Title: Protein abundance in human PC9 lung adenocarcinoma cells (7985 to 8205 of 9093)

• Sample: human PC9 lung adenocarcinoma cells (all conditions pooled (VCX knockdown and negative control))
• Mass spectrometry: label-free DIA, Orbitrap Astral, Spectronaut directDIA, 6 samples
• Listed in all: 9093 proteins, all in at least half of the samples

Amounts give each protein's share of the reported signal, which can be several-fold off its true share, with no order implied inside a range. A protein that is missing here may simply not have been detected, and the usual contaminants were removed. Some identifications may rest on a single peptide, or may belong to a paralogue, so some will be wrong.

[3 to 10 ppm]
• NIPA-like protein 3 (10092687)
• sorbin and SH3 domain-containing protein 2 isoform 2 (10947118)
• ubiquitin carboxyl-terminal hydrolase CYLD isoform 2 (109637776)
• protein PML isoform 5 (109637788)
• fasciculation and elongation protein zeta-2 isoform 1 (110349754)
• Alstrom syndrome protein 1 (110349786)
• retinoic acid receptor gamma isoform 2 (112181200)
• brain-specific angiogenesis inhibitor 1-associated protein 2-like protein 2 (113205091)
• E3 SUMO-protein ligase PIAS3 (115298686)
• putative methyltransferase NSUN3 (11545785)
• CCR4-NOT transcription complex subunit 6-like (115583679)
• olfactomedin-like protein 2A precursor (116014339)
• tetratricopeptide repeat protein 39C isoform 2 (116256462)
• jerky protein homolog isoform a (117938293)
• phosphatidylinositol N-acetylglucosaminyltransferase subunit A isoform 1 (11863130)
• SAC3 domain-containing protein 1 (118918405)
• formin-like protein 3 isoform 2 (119120861)
• forkhead box protein C1 (119395716)
• apoptosis-stimulating of p53 protein 1 (121114287)
• lysophospholipid acyltransferase 1 (122937404)
• tubulin polyglutamylase complex subunit 1 (123173766)
• period circadian protein homolog 2 (12707562)
• uncharacterized protein C11orf57 isoform b (131888281)
• protein rogdi homolog (13375779)
• pantothenate kinase 3 (13375789)
• calmodulin-lysine N-methyltransferase (13376109)
• N-alpha-acetyltransferase 60 (134254455)
• apolipoprotein L6 (13449281)
• NUAK family SNF1-like kinase 2 (13569922)
• bromo adjacent homology domain-containing 1 protein (139394604)
• calcium-binding and coiled-coil domain-containing protein 1 isoform 1 (14149742)
• transmembrane protein 175 (14150104)
• EF-hand calcium-binding domain-containing protein 2 isoform a (14150108)
• bcl-2-related ovarian killer protein (14210524)
• protein phosphatase 1 regulatory subunit 16A (14249672)
• RNA exonuclease 1 homolog (145199237)
• differentially expressed in FDCP 6 homolog (145312241)
• dual specificity mitogen-activated protein kinase kinase 6 (14589900)
• very-long-chain (3R)-3-hydroxyacyl-[acyl-carrier protein] dehydratase 4 (148226324)
• caldesmon isoform 4 (15149463)
• E3 ubiquitin-protein ligase TRIM21 (15208660)
• syntabulin isoform b (153090203)
• zinc finger BED domain-containing protein 4 (153791893)
• polypeptide N-acetylgalactosaminyltransferase 11 (153792095)
• macrophage-stimulating protein receptor isoform 1 preproprotein (153946393)
• FYVE, RhoGEF and PH domain-containing protein 6 (154240686)
• inhibin beta B chain preproprotein (154813204)
• zinc finger CCCH domain-containing protein 3 (155722994)
• inter-alpha-trypsin inhibitor heavy chain H1 isoform a precursor (156119625)
• pleckstrin homology-like domain family B member 3 (157266264)
• alkaline phosphatase, placental-like preproprotein (157266296)
• two pore calcium channel protein 2 (157502181)
• transmembrane protein 8A precursor (157676334)
• zinc finger protein 36, C3H1 type-like 2 (15812178)
• zinc finger and SCAN domain-containing protein 26 isoform c (161353477)
• F-box/LRR-repeat protein 3 (16306584)
• ubiquinone biosynthesis protein COQ4 homolog, mitochondrial precursor (166795285)
• zinc finger CCHC domain-containing protein 2 (170016069)
• solute carrier family 22 member 23 isoform a (170650643)
• protein SET isoform 2 (170763498)
• cytosolic carboxypeptidase 1 (170763513)
• Meckelin isoform 1 precursor (187281580)
• zinc finger protein 8 (188528626)
• cryptochrome-2 isoform 1 (188536100)
• syntaxin-binding protein 5 isoform a (189217897)
• phospholipid scramblase 4 isoform b (190194381)
• UV-stimulated scaffold protein A (190358543)
• centrobin isoform alpha (191252785)
• DNA (cytosine-5)-methyltransferase 1 isoform a (195927037)
• AP-3 complex subunit mu-2 (197209857)
• DNA-binding protein RFX2 isoform b (19743879)
• suppressor of fused homolog isoform 1 (19923479)
• DNA helicase MCM8 isoform 1 (19923727)
• HAUS augmin-like complex subunit 1 (19923971)
• zinc transporter ZIP8 isoform a precursor (205830403)
• uncharacterized protein C17orf64 (209862823)
• zinc finger protein 761 (209954795)
• transmembrane prostate androgen-induced protein isoform a (21361841)
• UPF0183 protein C16orf70 (21361956)
• protein RMD5 homolog B (21362098)
• ATP-binding cassette sub-family A member 1 (21536376)
• uncharacterized protein C6orf203 isoform a (215599508)
• sphingosine kinase 1 isoform 2 (217272880)
• transforming growth factor-beta receptor-associated protein 1 (217330589)
• centrosome-associated protein CEP250 (21735548)
• caskin-2 isoform a (217416347)
• rho GTPase-activating protein 32 isoform 1 (218083800)
• BTB/POZ domain-containing protein KCTD1 isoform b (218505694)
• transmembrane protein 186 (218749843)
• intraflagellar transport protein 81 homolog isoform 1 (219555661)
• angiomotin-like protein 1 (22027646)
• AP-1 complex subunit sigma-2 isoform 2 (22027655)
• tigger transposable element-derived protein 1 (22209001)
• D-dopachrome decarboxylase related protein (222136649)
• ER degradation-enhancing alpha-mannosidase-like protein 2 isoform 1 precursor (222537737)
• transmembrane protein 185A isoform 1 (22296884)
• ski-like protein isoform 3 (223029422)
• calmodulin-like protein 5 (223278387)
• zinc finger protein 652 (223941846)
• AP-5 complex subunit mu-1 (224451116)
• T-complex protein 11-like protein 1 (224493895)
• protein MEF2BNB isoform 2 (224809397)
• GRAM domain-containing protein 3 isoform 2 (226443007)
• rho GTPase-activating protein 27 isoform c (226817316)
• cyclin-D1-binding protein 1 (227500367)
• KN motif and ankyrin repeat domain-containing protein 1 isoform b (23510377)
• E3 ubiquitin-protein ligase RNF170 isoform a (237858654)
• protein FRG1B-like isoform 2 (239758069)
• POC1 centriolar protein homolog A isoform 1 (239787754)
• HMG domain-containing protein 3 (241982802)
• XK-related protein 8 (24431977)
• kelch-like protein 22 (24432026)
• ankyrin repeat domain-containing protein 33B (256574784)
• UPF0606 protein KIAA1549 isoform 1 (257467652)
• myoD family inhibitor domain-containing protein isoform p32 (261599042)
• neuron navigator 1 isoform 2 (267844813)
• tumor necrosis factor alpha-induced protein 8-like protein 1 (269846918)
• DTW domain-containing protein 2 (27734779)
• discoidin, CUB and LCCL domain-containing protein 1 precursor (27735143)
• protein SREK1IP1 (27883882)
• uncharacterized protein C8orf47 isoform 1 (282847455)
• alpha-N-acetyl-neuraminyl-2,3-beta-galactosyl-1,3-N-acetyl-galactosaminide alpha-2,6-sialyltransferase isoform a (28373092)
• ATP-dependent DNA helicase Q4 (284005309)
• CCAAT/enhancer-binding protein delta (28872798)
• integral membrane protein DGCR2/IDD isoform 2 precursor (291084735)
• sulfotransferase 1A2 (29550893)
• proprotein convertase subtilisin/kexin type 5 isoform 1 preproprotein (299523015)
• multiple epidermal growth factor-like domains protein 9 precursor (304434526)
• solute carrier family 12 member 8 (306774092)
• prostamide/prostaglandin F synthase isoform b (307691182)
• liprin-beta-1 isoform 2 (312032469)
• UPF0729 protein C18orf32 (313569786)
• histone-lysine N-methyltransferase SUV420H2 (31543169)
• ras-related protein Rab-36 (31795535)
• Na(+)/H(+) exchange regulatory cofactor NHE-RF3 isoform 1 (318037203)
• E3 ubiquitin-protein ligase RNF14 isoform 1 (318067966)
• netrin receptor UNC5B isoform 1 precursor (32261318)
• regulator of telomere elongation helicase 1 isoform 2 (323510681)
• AP-5 complex subunit sigma-1 (325053630)
• spindle and kinetochore-associated protein 2 isoform 1 (32699054)
• uncharacterized protein C9orf85 (33386683)
• scavenger receptor class A member 3 isoform 2 (33598922)
• protein phosphatase 1 regulatory subunit 37 (338797736)
• hypoxia-inducible factor 1-alpha isoform 3 (340545531)
• TATA box-binding protein-associated factor RNA polymerase I subunit C isoform 1 (341926253)
• tripartite motif-containing protein 3 isoform 1 (351721563)
• protein FAM193A isoform 2 (375331932)
• la-related protein 6 isoform 1 (37537710)
• nestin (38176300)
• acyl-CoA dehydrogenase family member 11 (38505218)
• putative transcription factor Ovo-like 1 (38570158)
• nuclear factor 1 X-type isoform 3 (402534522)
• alsin isoform 1 (40316935)
• protein regulator of cytokinesis 1 isoform 2 (40807443)
• coiled-coil domain-containing protein 80 precursor (41152076)
• probable phospholipid-transporting ATPase IIB (41327760)
• forkhead box protein O3 (42519916)
• CUE domain-containing protein 1 (428755338)
• adenosine receptor A2b (4501951)
• protein Shroom2 (4502175)
• cell division control protein 6 homolog (4502703)
• class E basic helix-loop-helix protein 40 (4503299)
• interleukin-18 receptor 1 precursor (4504655)
• lysyl oxidase homolog 2 precursor (4505011)
• homeobox protein Meis1 (4505151)
• regulatory factor X-associated protein (4506501)
• snRNA-activating protein complex subunit 2 (4507103)
• stanniocalcin-2 precursor (4507267)
• metalloproteinase inhibitor 2 precursor (4507511)
• lysine-specific demethylase 4B (45504380)
• ras-associated and pleckstrin homology domains-containing protein 1 isoform 1 (47132519)
• integrin beta-like protein 1 isoform 1 precursor (4758614)
• dual specificity protein kinase CLK2 (47717134)
• protein CBFA2T2 isoform MTGR1b (4826663)
• heparan sulfate glucosamine 3-O-sulfotransferase 1 precursor (4826764)
• protein S100-A12 (5032059)
• MAGUK p55 subfamily member 2 isoform 1 (507834101)
• Down syndrome critical region protein 3 (5174425)
• TSC22 domain family protein 1 isoform 2 (5174729)
• zinc finger HIT domain-containing protein 1 (5453617)
• phytanoyl-CoA dioxygenase, peroxisomal isoform a precursor (5453884)
• retinol-binding protein 4 precursor (55743122)
• WD repeat-containing protein 35 isoform 1 (55743161)
• E3 ubiquitin-protein ligase SIAH1 isoform b (55749557)
• kelch-like protein 18 (55925604)
• activated CDC42 kinase 1 isoform 1 (56549666)
• PHD finger protein 19 isoform a (58331161)
• myb/SANT-like DNA-binding domain-containing protein 4 (58761537)
• probable G-protein coupled receptor 125 precursor (59823631)
• cathepsin F precursor (6042196)
• protein phosphatase 1L (63003905)
• structure-specific endonuclease subunit SLX4 (63252863)
• centrosomal protein of 128 kDa (64085252)
• ankyrin repeat and BTB/POZ domain-containing protein BTBD11 isoform a (65786661)
• dickkopf-related protein 3 precursor (66346689)
• Fanconi anemia group B protein (66528785)
• paired box protein Pax-9 (7242167)
• disintegrin and metalloproteinase domain-containing protein 12 isoform 1 preproprotein (73747885)
• gamma-glutamyltranspeptidase 1 precursor (73915096)
• adenylyltransferase and sulfurtransferase MOCS3 (7657339)
• ER degradation-enhancing alpha-mannosidase-like protein 1 (7662002)
• DNA polymerase kappa (7705344)
• protein Asterix (7706665)
• GATS-like protein 3 (83415181)
• homeobox protein Hox-B7 (85068580)
• zinc finger protein GLI2 (86991432)
• spindle and kinetochore-associated protein 1 (88014625)
• putative glycerol kinase 5 (88196792)
• cyclin-L2 isoform A (88758580)
• protein downstream neighbor of Son (8922149)
• intraflagellar transport protein 57 homolog (8922256)
• HAUS augmin-like complex subunit 2 isoform 1 (8922430)
• transmembrane protein 39A (8922756)
• protein FAM206A (8923431)
• GEM-interacting protein (91208437)
• PERQ amino acid-rich with GYF domain-containing protein 1 (92087055)
• protein FAM210B (93277094)
• type-1 angiotensin II receptor-associated protein isoform b (93588491)
• mesoderm induction early response protein 3 (94721313)
• TGF-beta-activated kinase 1 and MAP3K7-binding protein 3 (98991767)
• dual specificity protein phosphatase 22 (9910432)